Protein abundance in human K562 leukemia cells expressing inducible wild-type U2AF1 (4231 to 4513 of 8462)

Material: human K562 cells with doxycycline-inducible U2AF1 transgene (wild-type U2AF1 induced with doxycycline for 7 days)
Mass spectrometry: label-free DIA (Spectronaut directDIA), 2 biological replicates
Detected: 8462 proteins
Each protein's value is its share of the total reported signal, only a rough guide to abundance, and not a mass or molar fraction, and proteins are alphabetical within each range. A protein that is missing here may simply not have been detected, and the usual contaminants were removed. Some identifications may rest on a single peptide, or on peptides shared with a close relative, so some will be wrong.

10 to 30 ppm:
symbol	accession	protein_name
AAK1	Q2M2I8	AP2-associated protein kinase 1
ABCC4	O15439	ATP-binding cassette sub-family C member 4
ACAD8	Q9UKU7	Isobutyryl-CoA dehydrogenase, mitochondrial
AKR1B1	P15121	Aldo-keto reductase family 1 member B1
ALG10	Q5BKT4	Dol-P-Glc:Glc(2)Man(9)GlcNAc(2)-PP-Dol alpha-1,2-glucosyltransferase
ANKRD27	Q96NW4	Ankyrin repeat domain-containing protein 27
ANKRD29	Q8N6D5	Ankyrin repeat domain-containing protein 29
ANKS1A	Q92625	Ankyrin repeat and SAM domain-containing protein 1A
AP3M2	P53677	AP-3 complex subunit mu-2
ARF6	P62330	ADP-ribosylation factor 6
ARID1B	Q8NFD5	AT-rich interactive domain-containing protein 1B
ARMC10	Q8N2F6	Armadillo repeat-containing protein 10
ASPSCR1	Q9BZE9	Tether containing UBX domain for GLUT4
ATG2A	Q2TAZ0	Autophagy-related protein 2 homolog A
ATG5	Q9H1Y0	Autophagy protein 5
ATL3	Q6DD88	Atlastin-3
ATP6AP2	O75787	Renin receptor
ATPAF2	Q8N5M1	ATP synthase mitochondrial F1 complex assembly factor 2
ATXN3	P54252	Ataxin-3
BAG1	Q99933	BAG family molecular chaperone regulator 1
BAK1	Q16611	Bcl-2 homologous antagonist/killer
BCORL1	Q5H9F3	BCL-6 corepressor-like protein 1
BIRC6	Q9NR09	Dual E2 ubiquitin-conjugating enzyme/E3 ubiquitin-protein ligase BIRC6
BLOC1S4	Q9NUP1	Biogenesis of lysosome-related organelles complex 1 subunit 4
BRAP	Q7Z569	BRCA1-associated protein
BRPF3	Q9ULD4	Bromodomain and PHD finger-containing protein 3
C2CD2L	O14523	Phospholipid transfer protein C2CD2L
C6orf47	O95873	Uncharacterized protein C6orf47
C8orf82	Q6P1X6	UPF0598 protein C8orf82
CAVIN2	O95810	Caveolae-associated protein 2
CBR4	Q8N4T8	3-oxoacyl-[acyl-carrier-protein] reductase
CCNDBP1	O95273	Cyclin-D1-binding protein 1
CDCA3	Q99618	Cell division cycle-associated protein 3
CDK2AP2	O75956	Cyclin-dependent kinase 2-associated protein 2
CDS2	O95674	Phosphatidate cytidylyltransferase 2
CDYL	Q9Y232	Chromodomain Y-like protein
CENPB	P07199	Major centromere autoantigen B
CERS6	Q6ZMG9	Ceramide synthase 6
CETN3	O15182	Centrin-3
CHMP3	Q9Y3E7	Charged multivesicular body protein 3
CIR1	Q86X95	Corepressor interacting with RBPJ 1
CLIC6/CLIC5	Q96NY7	Chloride intracellular channel protein 6
COG1	Q8WTW3	Conserved oligomeric Golgi complex subunit 1
COG2	Q14746	Conserved oligomeric Golgi complex subunit 2
COQ7	Q99807	NADPH-dependent 3-demethoxyubiquinone 3-hydroxylase, mitochondrial
CRAT	P43155	Carnitine O-acetyltransferase
CRPPA	A4D126	D-ribitol-5-phosphate cytidylyltransferase
CSNK1G3	Q9Y6M4	Casein kinase I isoform gamma-3
CSRP1	P21291	Cysteine and glycine-rich protein 1
CUEDC2	Q9H467	CUE domain-containing protein 2
CUL7	Q14999	Cullin-7
CYP20A1	Q6UW02	Cytochrome P450 20A1
DCAF8	Q5TAQ9	DDB1- and CUL4-associated factor 8
DDAH2	O95865	Putative hydrolase DDAH2
DDX55	Q8NHQ9	ATP-dependent RNA helicase DDX55
DENND4C	Q5VZ89	DENN domain-containing protein 4C
DERA	Q9Y315	Deoxyribose-phosphate aldolase
DHX32	Q7L7V1	Putative pre-mRNA-splicing factor ATP-dependent RNA helicase DHX32
DHX8	Q14562	ATP-dependent RNA helicase DHX8
DMTN	Q08495	Dematin
DNAJC6	O75061	Auxilin
DOCK8	Q8NF50	Dedicator of cytokinesis protein 8
DSCC1	Q9BVC3	Sister chromatid cohesion protein DCC1
DST	Q03001	Dystonin
DTD1	Q8TEA8	D-aminoacyl-tRNA deacylase 1
EEF1AKMT2	Q5JPI9	EEF1A lysine methyltransferase 2
EEFSEC	P57772	Selenocysteine-specific elongation factor
EFHD1	Q9BUP0	EF-hand domain-containing protein D1
ELOA	Q14241	Elongin-A
ELP6	Q0PNE2	Elongator complex protein 6
ERC1	Q8IUD2	ELKS/Rab6-interacting/CAST family member 1
ERCC1	P07992	DNA excision repair protein ERCC-1
ERCC3	P19447	General transcription and DNA repair factor IIH helicase/translocase subunit XPB
FAM120B	Q96EK7	Constitutive coactivator of peroxisome proliferator-activated receptor gamma
FAM178B	Q8IXR5	Protein FAM178B
FAM234A	Q9H0X4	Protein FAM234A
FBXO6	Q9NRD1	F-box only protein 6
FERMT3	Q86UX7	Fermitin family homolog 3
FPGT	O14772	Fucose-1-phosphate guanylyltransferase
FRYL	O94915	Protein furry homolog-like
FTO	Q9C0B1	Alpha-ketoglutarate-dependent dioxygenase FTO
GABPA	Q06546	GA-binding protein alpha chain
GAK	O14976	Cyclin-G-associated kinase
GALNT2	Q10471	Polypeptide N-acetylgalactosaminyltransferase 2
GEMIN8	Q9NWZ8	Gem-associated protein 8
GGCX	P38435	Vitamin K-dependent gamma-carboxylase
GIPC3	Q8TF64	PDZ domain-containing protein GIPC3
GIT2	Q14161	ARF GTPase-activating protein GIT2
GLB1L2	Q8IW92	Beta-galactosidase-1-like protein 2
GNE	Q9Y223	Bifunctional UDP-N-acetylglucosamine 2-epimerase/N-acetylmannosamine kinase
GNG10	P50151	Guanine nucleotide-binding protein G(I)/G(S)/G(O) subunit gamma-10
GOLGA4	Q13439	Golgin subfamily A member 4
GON7	Q9BXV9	EKC/KEOPS complex subunit GON7
GOPC	Q9HD26	Golgi-associated PDZ and coiled-coil motif-containing protein
GOSR2	O14653	Golgi SNAP receptor complex member 2
GTF2E1	P29083	General transcription factor IIE subunit 1
GTPBP2	Q9BX10	GTP-binding protein 2
HAUS5	O94927	HAUS augmin-like complex subunit 5
HECTD1	Q9ULT8	E3 ubiquitin-protein ligase HECTD1
HELLS	Q9NRZ9	Lymphoid-specific helicase
HIP1R	O75146	Huntingtin-interacting protein 1-related protein
HMBOX1	Q6NT76	Homeobox-containing protein 1
HUS1	O60921	Checkpoint protein HUS1
ICE1	Q9Y2F5	Little elongation complex subunit 1
IKZF1	Q13422	DNA-binding protein Ikaros
INO80	Q9ULG1	Chromatin-remodeling ATPase INO80
IPO13	O94829	Importin-13
IRAK4	Q9NWZ3	Interleukin-1 receptor-associated kinase 4
IREB2	P48200	Iron-responsive element-binding protein 2
IRF2BPL	Q9H1B7	Probable E3 ubiquitin-protein ligase IRF2BPL
ISCA2	Q86U28	Iron-sulfur cluster assembly 2 homolog, mitochondrial
KAT6B	Q8WYB5	Histone acetyltransferase KAT6B
KCT2	Q8NC54	Keratinocyte-associated transmembrane protein 2
KDM1B	Q8NB78	Lysine-specific histone demethylase 2
KDM6A	O15550	Lysine-specific demethylase 6A
KIF20A	O95235	Kinesin-like protein KIF20A
KIF3B	O15066	Kinesin-like protein KIF3B
LCMT1	Q9UIC8	Leucine carboxyl methyltransferase 1
LEPROTL1	O95214	Leptin receptor overlapping transcript-like 1
LIN54	Q6MZP7	Protein lin-54 homolog
LRRC20	Q8TCA0	Leucine-rich repeat-containing protein 20
LRRC58	Q96CX6	Leucine-rich repeat-containing protein 58
LRRC8A	Q8IWT6	Volume-regulated anion channel subunit LRRC8A
LRSAM1	Q6UWE0	E3 ubiquitin-protein ligase LRSAM1
LSM14B	Q9BX40	Protein LSM14 homolog B
MAP2K7	O14733	Dual specificity mitogen-activated protein kinase kinase 7
MAPK9	P45984	Mitogen-activated protein kinase 9
MCCC1	Q96RQ3	Methylcrotonoyl-CoA carboxylase subunit alpha, mitochondrial
MCM10	Q7L590	Protein MCM10 homolog
METTL17	Q9H7H0	Ribosome assembly protein METTL17, mitochondrial
MGAT3	Q09327	Beta-1,4-mannosyl-glycoprotein 4-beta-N-acetylglucosaminyltransferase
MIEF1	Q9NQG6	Mitochondrial dynamics protein MIEF1
MIS12	Q9H081	Protein MIS12 homolog
MORC2	Q9Y6X9	ATPase MORC2
MPHOSPH6	Q99547	M-phase phosphoprotein 6
MPHOSPH8	Q99549	M-phase phosphoprotein 8
MRPL35	Q9NZE8	Large ribosomal subunit protein bL35m
MTFP1	Q9UDX5	Mitochondrial fission process protein 1
MTHFS	P49914	5-formyltetrahydrofolate cyclo-ligase
MYADM	Q96S97	Myeloid-associated differentiation marker
MZT2B	Q6NZ67	Mitotic-spindle organizing protein 2B
NAA40	Q86UY6	N-alpha-acetyltransferase 40
NAGK	Q9UJ70	N-acetyl-D-glucosamine kinase
NDE1	Q9NXR1	Nuclear distribution protein nudE homolog 1
NDUFA6	P56556	NADH dehydrogenase [ubiquinone] 1 alpha subcomplex subunit 6
NDUFB7	P17568	NADH dehydrogenase [ubiquinone] 1 beta subcomplex subunit 7
NEMP1	O14524	Nuclear envelope integral membrane protein 1
NFE2	Q16621	Transcription factor NF-E2 45 kDa subunit
NFKBIB	Q15653	NF-kappa-B inhibitor beta
NIBAN1	Q9BZQ8	Protein Niban 1
NSRP1	Q9H0G5	Nuclear speckle splicing regulatory protein 1
NT5C3B	Q969T7	7-methylguanosine phosphate-specific 5'-nucleotidase
NTHL1	P78549	Endonuclease III-like protein 1
OFD1	O75665	Centriole and centriolar satellite protein OFD1
OS9	Q13438	Protein OS-9
PARVB	Q9HBI1	Beta-parvin
PDRG1	Q9NUG6	p53 and DNA damage-regulated protein 1
PEX5	P50542	Peroxisomal targeting signal 1 receptor
PFKFB2	O60825	6-phosphofructo-2-kinase/fructose-2,6-bisphosphatase 2
PHF14	O94880	PHD finger protein 14
PHKG2	P15735	Phosphorylase b kinase gamma catalytic chain, liver/testis isoform
PIK3R2	O00459	Phosphatidylinositol 3-kinase regulatory subunit beta
PJA2	O43164	E3 ubiquitin-protein ligase Praja-2
PKMYT1	Q99640	Membrane-associated tyrosine- and threonine-specific cdc2-inhibitory kinase
PLA2G15	Q8NCC3	Lysosomal phospholipase A and acyltransferase
PLBD1	Q6P4A8	Phospholipase B-like 1
PLEKHA5	Q9HAU0	Pleckstrin homology domain-containing family A member 5
PLEKHF2	Q9H8W4	Pleckstrin homology domain-containing family F member 2
PLS3	P13797	Plastin-3
PNPLA2	Q96AD5	Patatin-like phospholipase domain-containing protein 2
POLR2I	P36954	DNA-directed RNA polymerase II subunit RPB9
PPFIA1	Q13136	Liprin-alpha-1
PPP2R5C	Q13362	Serine/threonine-protein phosphatase 2A 56 kDa regulatory subunit gamma isoform
PPP2R5E	Q16537	Serine/threonine-protein phosphatase 2A 56 kDa regulatory subunit epsilon isoform
PPT2	Q9UMR5	Lysosomal thioesterase PPT2
PRCC	Q92733	Proline-rich protein PRCC
PRMT7	Q9NVM4	Protein arginine N-methyltransferase 7
PTPMT1	Q8WUK0	Phosphatidylglycerophosphatase and protein-tyrosine phosphatase 1
PTPN12	Q05209	Tyrosine-protein phosphatase non-receptor type 12
PXMP4	Q9Y6I8	Peroxisomal membrane protein 4
QRICH1	Q2TAL8	Transcriptional regulator QRICH1
QRSL1	Q9H0R6	Glutamyl-tRNA(Gln) amidotransferase subunit A, mitochondrial
RAB12	Q6IQ22	Ras-related protein Rab-12
RAB23	Q9ULC3	Ras-related protein Rab-23
RAB24	Q969Q5	Ras-related protein Rab-24
RAB3D	O95716	Ras-related protein Rab-3D
RABEP1	Q15276	Rab GTPase-binding effector protein 1
RAD1	O60671	Cell cycle checkpoint protein RAD1
RANBP10	Q6VN20	Ran-binding protein 10
RAPGEF2	Q9Y4G8	Rap guanine nucleotide exchange factor 2
RBFA	Q8N0V3	Putative ribosome-binding factor A, mitochondrial
RECQL5	O94762	ATP-dependent DNA helicase Q5
RFC1	P35251	Replication factor C subunit 1
RHAG	Q02094	Ammonium transporter Rh type A
RINT1	Q6NUQ1	RAD50-interacting protein 1
RP2	O75695	Protein XRP2
RPS6KA1	Q15418	Ribosomal protein S6 kinase alpha-1
RPUSD2	Q8IZ73	Pseudouridylate synthase RPUSD2
RPUSD4	Q96CM3	Pseudouridylate synthase RPUSD4, mitochondrial
RRAGB	Q5VZM2	Ras-related GTP-binding protein B
RTN4IP1	Q8WWV3	NAD(P)H oxidoreductase RTN4IP1, mitochondrial
RWDD2B	P57060	RWD domain-containing protein 2B
S100A10	P60903	Protein S100-A10
SAP130	Q9H0E3	Histone deacetylase complex subunit SAP130
SCAF11	Q99590	Protein SCAF11
SELENOO	Q9BVL4	Protein adenylyltransferase SelO, mitochondrial
SENP1	Q9P0U3	Sentrin-specific protease 1
SERINC1	Q9NRX5	Serine incorporator 1
SGF29	Q96ES7	SAGA-associated factor 29
SIRT3	Q9NTG7	NAD-dependent protein deacetylase sirtuin-3, mitochondrial
SIRT7	Q9NRC8	NAD-dependent protein deacetylase sirtuin-7
SLC12A2	P55011	Solute carrier family 12 member 2
SLC12A4	Q9UP95	Solute carrier family 12 member 4
SLC25A15	Q9Y619	Mitochondrial ornithine transporter 1
SLC25A40	Q8TBP6	Mitochondrial glutathione transporter SLC25A40
SLC39A7	Q92504	Zinc transporter SLC39A7
SMARCAD1	Q9H4L7	SWI/SNF-related matrix-associated actin-dependent regulator of chromatin subfamily A containing DEAD/H box 1
SMG7	Q92540	Nonsense-mediated mRNA decay factor SMG7
SNUPN	O95149	Snurportin-1
SNX15	Q9NRS6	Sorting nexin-15
SPATS2L	Q9NUQ6	SPATS2-like protein
SPECC1L	Q69YQ0	Cytospin-A
SPEN	Q96T58	Msx2-interacting protein
SPIN1	Q9Y657	Spindlin-1
SPRYD7	Q5W111	SPRY domain-containing protein 7
SRCAP	Q6ZRS2	Helicase SRCAP
SREK1IP1	Q8N9Q2	Protein SREK1IP1
SSBP4	Q9BWG4	Single-stranded DNA-binding protein 4
STRN4	Q9NRL3	Striatin-4
SUMO3	P55854	Small ubiquitin-related modifier 3
SURF1	Q15526	Surfeit locus protein 1
SYS1	Q8N2H4	Protein SYS1 homolog
SZRD1	Q7Z422	SUZ RNA-binding domain-containing
TACC1	O75410	Transforming acidic coiled-coil-containing protein 1
TAF6	P49848	Transcription initiation factor TFIID subunit 6
TANC1	Q9C0D5	Protein TANC1
TARBP2	Q15633	RISC-loading complex subunit TARBP2
TAX1BP3	O14907	Tax1-binding protein 3
TEX30	Q5JUR7	Testis-expressed protein 30
TGS1	Q96RS0	Trimethylguanosine synthase
THEM4	Q5T1C6	Acyl-coenzyme A thioesterase THEM4
TK2	O00142	Thymidine kinase 2, mitochondrial
TM9SF1	O15321	Transmembrane 9 superfamily member 1
TMBIM1	Q969X1	Protein lifeguard 3
TMBIM6	P55061	Bax inhibitor 1
TMED2	Q15363	Transmembrane emp24 domain-containing protein 2
TMEM161A	Q9NX61	Transmembrane protein 161A
TMEM165	Q9HC07	Putative divalent cation/proton antiporter TMEM165
TMEM179B	Q7Z7N9	Transmembrane protein 179B
TMEM50B	P56557	Transmembrane protein 50B
TMX3	Q96JJ7	Protein disulfide-isomerase TMX3
TOR1AIP2	Q8NFQ8	Torsin-1A-interacting protein 2
TOR4A	Q9NXH8	Torsin-4A
TRAPPC9	Q96Q05	Trafficking protein particle complex subunit 9
TRIAP1	O43715	TP53-regulated inhibitor of apoptosis 1
TRIP12	Q14669	E3 ubiquitin-protein ligase TRIP12
TSSC4	Q9Y5U2	U5 small nuclear ribonucleoprotein TSSC4
TTF1	Q15361	Transcription termination factor 1
TTI1	O43156	TELO2-interacting protein 1 homolog
TUBE1	Q9UJT0	Tubulin epsilon chain
TUBGCP4	Q9UGJ1	Gamma-tubulin complex component 4
TXNL4A	P83876	Thioredoxin-like protein 4A
UBE2D1	P51668	Ubiquitin-conjugating enzyme E2 D1
UCKL1	Q9NWZ5	Uridine-cytidine kinase-like 1
UQCC5	Q8WVI0	Ubiquinol-cytochrome c reductase complex assembly factor 5
UQCC6	Q69YU5	Ubiquinol-cytochrome c reductase complex assembly factor 6
USP3	Q9Y6I4	Ubiquitin carboxyl-terminal hydrolase 3
VEZF1	Q14119	Vascular endothelial zinc finger 1
VPS13A	Q96RL7	Intermembrane lipid transfer protein VPS13A
VPS13C	Q709C8	Intermembrane lipid transfer protein VPS13C
VPS39	Q96JC1	Vam6/Vps39-like protein
VPS52	Q8N1B4	Vacuolar protein sorting-associated protein 52 homolog
VPS53	Q5VIR6	Vacuolar protein sorting-associated protein 53 homolog
VPS72	Q15906	Vacuolar protein sorting-associated protein 72 homolog
VTI1B	Q9UEU0	Vesicle transport through interaction with t-SNAREs homolog 1B
WDR6	Q9NNW5	tRNA (34-2'-O)-methyltransferase regulator WDR6
WDR73	Q6P4I2	Integrator complex assembly factor WDR73
ZCCHC10	Q8TBK6	Zinc finger CCHC domain-containing protein 10
ZCCHC9	Q8N567	Zinc finger CCHC domain-containing protein 9
ZFYVE19	Q96K21	Abscission/NoCut checkpoint regulator
ZNF248	Q8NDW4	Zinc finger protein 248
ZNF787	Q6DD87	Zinc finger protein 787
ZNHIT6	Q9NWK9	Box C/D snoRNA protein 1